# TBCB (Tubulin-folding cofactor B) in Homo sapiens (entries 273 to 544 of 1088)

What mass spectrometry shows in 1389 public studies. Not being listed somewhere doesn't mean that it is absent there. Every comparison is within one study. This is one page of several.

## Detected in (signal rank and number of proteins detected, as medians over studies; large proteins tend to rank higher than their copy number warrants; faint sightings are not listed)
RERF-LC-KJ cells  #850 of 3300 (1 study)
HEK293T cells (Homo sapiens with Human immunodeficiency virus 2)  #430 of 820 (1 study)
OE19 cells  #860 of 3200 (1 study)
glioblastoma tumor  #840 of 3100 (1 study)
BT-474 cells  #1200 of 5800 (4 studies, 1100 to 3800)
articular chondrocytes  #1300 of 7200 (1 study)
C-28/I2 cells  #930 of 3800 (1 study)
HFF-1 cells  #1000 of 4700 (4 studies, 470 to 1700)
MDA-MB-231 cells  #1000 of 4300 (38 studies, middle half 700 to 1400)
MCF7-TR cells  #540 of 1300 (1 study)
HK-2 cells (Homo sapiens with Severe acute respiratory syndrome coronavirus 2)  #1000 of 4300 (1 study)
testis  #950 of 3900 (2 studies, 720 to 1200)
LNCaP cells  #1100 of 5000 (8 studies, middle half 860 to 1400)
AGS cells  #1100 of 5300 (3 studies, 980 to 1400)
premotor cortex  #930 of 3700 (1 study)
LNCaP AI cells  #1300 of 6700 (1 study)
D283 Med cells  #1500 of 9600 (1 study)
cartilage chondrocytes  #850 of 3100 (1 study)
dermal lymphatic endothelial cells  #1000 of 4600 (1 study)
regulatory T cells  #850 of 3100 (1 study)
monocyte-derived mature dendritic cells (Homo sapiens with Human alphaherpesvirus 1)  #960 of 3900 (1 study)
epithelial cells  #820 of 2900 (1 study)
SK-N-SH cells (Homo sapiens with Japanese encephalitis virus)  #870 of 3200 (1 study)
IGROV1 cells  #1100 of 5200 (1 study)
SU.86.86 cells  #1400 of 7900 (1 study)
SK-MEL-2 cells  #1300 of 6600 (1 study)
osteosarcoma cells  #1300 of 7100 (1 study)
Huh-7 Lunet cells  #800 of 2700 (1 study)
NCI-H838 cells  #870 of 3100 (1 study)
thoracic aorta  #1300 of 6800 (1 study)
SK-N-SH cells (Homo sapiens with West Nile virus)  #880 of 3200 (1 study)
tonsil  #1100 of 5000 (1 study)
striatum  #450 of 840 (1 study)
breast cell lines  #760 of 2300 (1 study)
ovarian tumor  #1300 of 7300 (3 studies, 1000 to 2200)
WPMY-1 cells  #870 of 3100 (1 study)
OCI-AML3 cells  #1000 of 4300 (3 studies, 520 to 1100)
oocytes  #690 of 1900 (1 study)
Huh1 cells  #1200 of 5900 (2 studies, 980 to 1400)
lung endothelial cells  #1500 of 8500 (1 study)
MAST109 cells  #1500 of 8700 (1 study)
microglia  #1300 of 7200 (1 study)
VL-17A cells  #1200 of 6100 (1 study)
MIA PaCa-2 cells  #1100 of 5100 (13 studies, middle half 1000 to 1500)
bone marrow leukemic blasts  #740 of 2200 (1 study)
pancreatic β-like cell spheroids  #770 of 2400 (1 study)
NIH:OVCAR-3 cells  #1100 of 4900 (1 study)
HepAD38 cells  #1100 of 4400 (1 study)
metastatic tumor  #730 of 2100 (1 study)
diffuse intrinsic pontine glioma cells  #810 of 2600 (1 study)
memory T cells  #1200 of 5500 (1 study)
cerebellar cortex  #540 of 1100 (2 studies, 450 to 620)
DLD-1 cells  #1000 of 4200 (8 studies, middle half 930 to 1100)
MCF7 cells  #1100 of 4400 (34 studies, middle half 850 to 1400)
PSN1 cells  #1500 of 8900 (1 study)
kidney endothelial cells  #1500 of 8500 (1 study)
dental pulp stem cells  #1100 of 4400 (1 study)
bone marrow mesenchymal progenitor cells  #940 of 3500 (1 study)
JHOC-5 cells  #1300 of 6900 (2 studies, 1100 to 1600)
RT-112 cells  #820 of 2600 (2 studies, 520 to 1100)
occipital cortex  #1000 of 3800 (1 study)
SK-N-BE(2)-C cells  #1100 of 4700 (1 study)
HSB-2 cells  #930 of 3300 (1 study)
pericytes  #1300 of 6500 (1 study)
spinal cord  #460 of 820 (1 study)
glomeruli  #1000 of 3800 (2 studies, 980 to 1000)
CD8+ T cell clones  #870 of 2800 (1 study)
monocyte-derived mature dendritic cells (Homo sapiens with Human alphaherpesvirus 2)  #1000 of 3900 (1 study)
CD3+ T cells  #910 of 3100 (1 study)
A549-hACE2 cells  #1300 of 6700 (1 study)
A2780 cells  #1300 of 6100 (4 studies, 640 to 1500)
myoblasts (Homo sapiens with Zika virus)  #940 of 3300 (1 study)
HFFF-TERT fibroblasts  #1400 of 6900 (2 studies, 1100 to 1600)
PL-21 cells  #1200 of 5700 (1 study)
medial ganglionic eminence  #450 of 760 (1 study)
ALL-SIL cells  #950 of 3300 (1 study)
A549-hACE2 cells (Homo sapiens with Severe acute respiratory syndrome coronavirus 2)  #1400 of 6700 (1 study)
endothelial colony forming cells  #1500 of 8300 (1 study)
brain endothelial cells  #1500 of 8500 (1 study)
kidney tubules  #1200 of 5000 (1 study)
medulla oblongata  #900 of 2900 (1 study)
iPSC-derived cardiomyocyte differentiation culture  #1100 of 4400 (1 study)
HFFF-TERT fibroblasts (Homo sapiens with Vaccinia virus)  #1400 of 6900 (2 studies, 1100 to 1700)
SW1990 cells  #1400 of 7000 (1 study)
thymus  #920 of 3100 (1 study)
HFFF2 cells  #1400 of 6700 (1 study)
liver endothelial cells  #1500 of 8400 (1 study)
endometrium  #1100 of 4000 (1 study)
LOUCY cells  #1000 of 3600 (1 study)
fibroblasts  #1400 of 6800 (5 studies, 790 to 1700)
NT2-D1 cells  #1200 of 4800 (1 study)
RPMI-8226 cells  #1300 of 6200 (2 studies, 1200 to 1400)
NCI-H1650 cells  #970 of 3300 (1 study)
ovarian carcinoma  #1100 of 4400 (1 study)
bone marrow stromal stem cells  #1000 of 3700 (1 study)
OCI cells  #900 of 2900 (1 study)
keratinocytes  #1100 of 4100 (6 studies, 680 to 2600)
colon organoids  #1200 of 4800 (2 studies, 970 to 1400)
dermal fibroblasts  #1200 of 5300 (10 studies, middle half 1100 to 1300)
low-grade serous ovarian carcinoma cell lines  #1300 of 5500 (1 study)
pericytes (Homo sapiens with Human immunodeficiency virus 1 with Severe acute respiratory syndrome coronavirus 2)  #1400 of 6500 (1 study)
MCF7 and T47D cells  #1500 of 7400 (1 study)
low-density neutrophils  #970 of 3200 (1 study)
bone marrow stromal cells  #910 of 2800 (2 studies, 780 to 1000)
Hs 578T cells  #1300 of 5600 (2 studies, 1100 to 1500)
lentoid bodies  #1600 of 8700 (1 study)
SW620 cells  #1400 of 6500 (5 studies, 1100 to 1500)
stem cell-derived cerebral organoids  #1300 of 5600 (1 study)
RKO cells  #1300 of 5600 (8 studies, middle half 1200 to 1500)
A673 cells  #1300 of 5900 (2 studies, 1100 to 1600)
aortic endothelial cells  #1400 of 6100 (2 studies, 1100 to 1600)
cancer-associated fibroblasts  #1400 of 6700 (2 studies, 1200 to 1600)
pericytes (Homo sapiens with Severe acute respiratory syndrome coronavirus 2)  #1400 of 6500 (1 study)
SeAx cells  #1000 of 3500 (1 study)
A549 cells (Homo sapiens with Simian adenovirus Y25 with Severe acute respiratory syndrome coronavirus 2)  #1400 of 6400 (1 study)
tumor  #1400 of 6200 (1 study)
coronary artery smooth muscle cells  #1100 of 3600 (2 studies, 1000 to 1100)
JSQ-3 cells  #1000 of 3300 (1 study)
HaCaT cells  #1300 of 5800 (5 studies, 1300 to 1800)
mesenchymal stem cells  #1400 of 6300 (3 studies, 660 to 1500)
naive T cells  #1300 of 5400 (1 study)
PC-3 cells  #1300 of 5800 (10 studies, middle half 1100 to 1800)
trophoblast stem cells  #1300 of 5200 (2 studies, 1000 to 1500)
HT-1080 cells  #1300 of 5000 (5 studies, 820 to 2100)
liver metastasis  #1500 of 7000 (1 study)
nasal mucosa  #1100 of 4000 (1 study)
conventional CD4+ T cells  #970 of 3000 (1 study)
RPTEC/TERT1 cells  #1000 of 3300 (2 studies, 940 to 1100)
sperm  #1200 of 4500 (6 studies, 760 to 2000)
blood outgrowth endothelial cells  #1600 of 8300 (1 study)
NCH82 cells  #910 of 2600 (1 study)
KCNR cells  #1700 of 8700 (1 study)
prefrontal cortex  #720 of 1600 (3 studies, 380 to 1100)
MDA-MB-468 cells  #1300 of 5600 (5 studies, 1100 to 2500)
umbilical vein endothelial cells  #1300 of 5400 (5 studies, 800 to 1500)
HMC3 cells  #1600 of 8100 (2 studies, 1100 to 2100)
myoblasts  #930 of 2700 (2 studies)
SNU-387 cells  #1400 of 6300 (2 studies, 750 to 2100)
AML cells  #1400 of 5800 (4 studies, 880 to 3800)
HFE cells  #740 of 1700 (1 study)
LNCaP-abl cells  #780 of 1900 (1 study)
NCM460 cells  #660 of 1300 (1 study)
iPSC-derived astrocytes  #1500 of 6800 (4 studies, 480 to 2800)
IMR-32 cells  #1000 of 3200 (1 study)
iPSC-derived cardiomyocytes  #1400 of 6100 (6 studies, 620 to 2000)
KARPAS-45 cells  #1100 of 3400 (1 study)
SCaBER cells  #1300 of 5400 (1 study)
SUP-T1 cells  #950 of 2700 (2 studies, 900 to 1000)
P12-ICHIKAWA cells  #1100 of 3300 (1 study)
tumor interstitial fluid  #870 of 2200 (1 study)
thyroid  #810 of 1900 (1 study)
fibroblasts (Homo sapiens with human cytomegalovirus)  #1500 of 6600 (1 study)
hematopoietic stem cells  #1100 of 3500 (1 study)
RPE1 cells  #1100 of 3800 (4 studies, 760 to 1200)
iPSC-derived neural stem cells (Homo sapiens with Dengue virus)  #720 of 1500 (1 study)
cardiac endothelial cells  #1700 of 8400 (1 study)
carotid atherosclerotic plaque  #1000 of 3000 (2 studies, 610 to 1400)
CCRF-CEM cells  #1100 of 3600 (1 study)
B cells  #1200 of 4400 (2 studies, 640 to 1800)
OECM-1 cells  #1500 of 6700 (1 study)
HL-60 cells  #1300 of 4600 (6 studies, 930 to 1600)
naive B cells  #1100 of 3300 (2 studies, 780 to 1400)
pelvis bone marrow  #1400 of 5500 (1 study)
kidney tubular epithelial cells  #1800 of 9200 (1 study)
adipose-derived stem cells  #1000 of 3100 (1 study)
oral squamous cell carcinoma tissue  #780 of 1700 (1 study)
bone marrow mesenchymal stem cells  #1200 of 4000 (3 studies, 480 to 1700)
lung  #1300 of 4700 (7 studies, 820 to 1700)
urinary bladder  #1300 of 4600 (1 study)
Calu-3 cells (Homo sapiens with Severe acute respiratory syndrome coronavirus 2)  #1600 of 7400 (4 studies, 750 to 2100)
MRC-5 cells  #1100 of 3500 (1 study)
iPSC-derived neural stem cells  #740 of 1500 (1 study)
Mono-Mac-6 cells  #1500 of 6000 (1 study)
Mast97 cells  #1800 of 8700 (1 study)
NCI-H292 cells  #1500 of 6000 (1 study)
foreskin fibroblasts  #1000 of 3000 (3 studies, 920 to 1400)
KGN cells  #1200 of 4100 (3 studies, 960 to 1300)
bronchial epithelial cells (Homo sapiens with Severe acute respiratory syndrome coronavirus 2)  #1400 of 5400 (1 study)
JeKo-1 cells  #1400 of 5500 (1 study)
CD4+CCR6+ T cells  #1400 of 5000 (1 study)
colon submucosa/wall  #1100 of 3000 (1 study)
bronchial epithelial cells (Homo sapiens with Severe acute respiratory syndrome-related coronavirus)  #1400 of 5400 (1 study)
pancreatic tumor  #1400 of 5100 (4 studies, 790 to 1800)
HPB-ALL cells  #1100 of 3200 (1 study)
head and neck squamous cell carcinoma tumor  #1900 of 9200 (1 study)
pancreatic duct-like organoids  #1400 of 5200 (2 studies, 1200 to 1600)
mature monocyte-derived dendritic cells (Homo sapiens with human herpesvirus 2)  #1200 of 3800 (1 study)
iPSC-derived neural stem cells (Homo sapiens with Zika virus)  #760 of 1500 (1 study)
Huh7 cells (Homo sapiens with SARS coronavirus)  #1600 of 6500 (1 study)
HFFF-TERT fibroblasts (Homo sapiens with human cytomegalovirus)  #1500 of 5800 (1 study)
ECRF24 cells  #1100 of 3300 (1 study)
Calu-3 cells  #1700 of 7400 (2 studies, 780 to 2600)
MUTZ-3 cells  #1300 of 4200 (1 study)
A431 cells  #1500 of 6200 (4 studies, 1100 to 2000)
pancreatic ductal adenocarcinoma xenograft (Homo sapiens with Mus musculus)  #1000 of 2800 (1 study)
THP-1 cells  #1300 of 4400 (19 studies, middle half 960 to 1500)
WM239A cells  #1700 of 7200 (1 study)
activated CD4+ T cells  #1200 of 3400 (1 study)
meibomian gland carcinoma cells  #1200 of 3800 (1 study)
Ishikawa cells  #1500 of 5400 (2 studies, 1200 to 1700)
bone marrow  #1200 of 3800 (2 studies, 1100 to 1300)
fibroblasts (Homo sapiens with Murine respirovirus)  #1700 of 7300 (1 study)
C1R cells  #940 of 2200 (1 study)
HUVEC  #1600 of 6300 (6 studies, 590 to 2800)
meningioma  #920 of 2100 (1 study)
MelJuSo cells  #1400 of 5000 (2 studies, 1200 to 1600)
SU-DIPGXIII cells  #1000 of 2600 (1 study)
jejunal enteroids  #1600 of 6700 (1 study)
HCT116 cells  #1500 of 5400 (32 studies, middle half 1200 to 1800)
tumor pericytes  #1500 of 5600 (1 study)
endothelial cells  #1300 of 4300 (1 study)
SiHa cells (Homo sapiens with Human papillomavirus type 16)  #1300 of 3900 (1 study)
HGEK-16 gingival keratinocytes (Homo sapiens with Aggregatibacter actinomycetemcomitans)  #1200 of 3300 (1 study)
AML blasts  #1500 of 5800 (2 studies, 820 to 2200)
HepG2 cells  #1600 of 6000 (20 studies, middle half 970 to 2200)
hCMEC/D3 cells  #1500 of 5500 (2 studies, 830 to 2100)
cytotrophoblast progenitor cells  #1100 of 2900 (1 study)
HFFF2 cells (Homo sapiens with Human betaherpesvirus 5)  #1700 of 6800 (1 study)
MM6 cells  #1600 of 5900 (1 study)
LS174T cells  #1400 of 4700 (2 studies, 1300 to 1500)
143B cells  #1400 of 4500 (1 study)
lung tumor  #1500 of 5700 (4 studies, 1000 to 2000)
PNT1A cells  #1500 of 5300 (1 study)
ovary  #1200 of 3600 (2 studies, 1100 to 1400)
podocytes  #1000 of 2700 (2 studies, 780 to 1300)
blood neutrophils  #1300 of 3900 (8 studies, middle half 840 to 1600)
Tig120 fibroblasts  #1200 of 3500 (1 study)
iPSC-derived macrophages  #1400 of 4500 (4 studies, 1000 to 2100)
parietal cortex  #1200 of 3700 (1 study)
HaCaT cells (Homo sapiens with Human alphaherpesvirus 1)  #1600 of 5800 (1 study)
imBMEP-A cells  #1200 of 3500 (1 study)
enteroids  #1600 of 6300 (1 study)
subcutaneous adipose tissue  #1300 of 3900 (3 studies, 1100 to 2400)
coronary artery endothelial cells  #1300 of 3900 (4 studies, 640 to 1800)
synovial fibroblasts  #1300 of 4100 (2 studies, 820 to 1800)
melanoma tumor  #1100 of 2700 (1 study)
K562 cells  #1600 of 6100 (21 studies, middle half 1200 to 2000)
H460 cells  #1400 of 4800 (2 studies, 1400 to 1500)
pancreatic islets  #1400 of 4700 (3 studies, 1400 to 1600)
RD cells (Homo sapiens with Enterovirus A71)  #1100 of 2600 (1 study)
BT40 cells  #1400 of 4600 (1 study)
Huh7 xenograft tumor (Homo sapiens with Mus musculus)  #1400 of 4400 (1 study)
left atrium  #1500 of 5300 (1 study)
DAOY cells  #1600 of 5900 (2 studies, 1500 to 1700)
H1792 cells  #1100 of 2900 (1 study)
prostate cancer organoids  #1800 of 7100 (1 study)
Ramos cells  #1400 of 4500 (5 studies, 850 to 1500)
H4 cells  #1500 of 5100 (1 study)
NLF cells  #1300 of 3600 (1 study)
right atrium  #1500 of 5200 (2 studies, 1500 to 1600)
induced regulatory T cells  #1200 of 3500 (1 study)
HGEK-16 gingival keratinocytes (Homo sapiens with Aggregatibacter aphrophilus with Aggregatibacter actinomycetemcomitans)  #1200 of 3300 (1 study)
stem cell-derived islets  #1400 of 4700 (1 study)
iPS cells  #1200 of 3400 (5 studies, 670 to 1300)
uterine fluid  #1000 of 2400 (1 study)
NB4 cells  #1500 of 4900 (2 studies, 1200 to 1800)
colon goblet cells  #1800 of 6800 (1 study)
AMO-1 cells  #1300 of 3900 (2 studies, 510 to 2200)
UMRC-2 cells  #1000 of 2400 (1 study)
Huh7 cells  #1800 of 7200 (11 studies, middle half 960 to 2200)
bladder cancer cell lines  #1500 of 4900 (1 study)
A-498 cells  #1600 of 5300 (2 studies, 1500 to 1600)
SK-BR-3 cells  #1600 of 5600 (3 studies, 730 to 2700)
DKFZ-BT40 cells  #1600 of 5600 (1 study)
CaOV3 cells  #1500 of 5000 (1 study)
N/TERT keratinocytes  #1500 of 4700 (1 study)
H441 cells  #1900 of 7600 (3 studies, 1700 to 2000)
HGEK-16 gingival keratinocytes (Homo sapiens with Aggregatibacter aphrophilus)  #1300 of 3300 (1 study)
patient-derived tumoroids  #1800 of 6600 (1 study)
OE33 cells  #1600 of 5500 (1 study)
HD-MB03 cells  #1400 of 4300 (2 studies, 1400 to 1500)
monocyte-derived dendritic cells  #1000 of 2100 (1 study)